3-hydroxyisobutyryl-CoA hydrolase (Os06g0594100) in Oryza sativa

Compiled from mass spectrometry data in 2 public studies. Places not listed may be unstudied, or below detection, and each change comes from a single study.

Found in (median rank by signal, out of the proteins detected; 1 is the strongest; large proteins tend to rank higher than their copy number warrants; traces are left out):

- shoot (Oryza sativa with Rhizoctonia solani)	#270 of 4300 (1 study)
- shoot	#290 of 4300 (1 study)
- leaf (Oryza sativa with Schizotetranychus oryzae)	#360 of 510 (1 study)

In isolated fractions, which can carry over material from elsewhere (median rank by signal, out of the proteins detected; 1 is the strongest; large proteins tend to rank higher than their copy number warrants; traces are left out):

- shoot, extracellular vesicles	#800 of 3900 (1 study)
- shoot, extracellular vesicles (Oryza sativa with Rhizoctonia solani)	#950 of 3300 (1 study)